== Dmel\CG1024, Uncharacterized protein, isoform B in Drosophila melanogaster ==

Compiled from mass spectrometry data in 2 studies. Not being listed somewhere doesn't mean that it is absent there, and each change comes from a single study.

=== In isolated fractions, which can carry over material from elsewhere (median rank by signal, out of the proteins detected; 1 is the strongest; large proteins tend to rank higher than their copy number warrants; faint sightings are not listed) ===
  Kc167 cells, nucleus; no. 160 of 3600 (1 study)

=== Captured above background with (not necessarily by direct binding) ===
  hangover-FLAG anti-FLAG IP vs untagged control anti-FLAG IP, in nuclear extracts of Drosophila S2 cells: quantified only in hangover-FLAG IP (n=3)
  hangover-GFP anti-GFP IP vs untagged control anti-GFP IP, in nuclear extracts of Drosophila S2 cells: quantified only in hangover-GFP IP (n=3)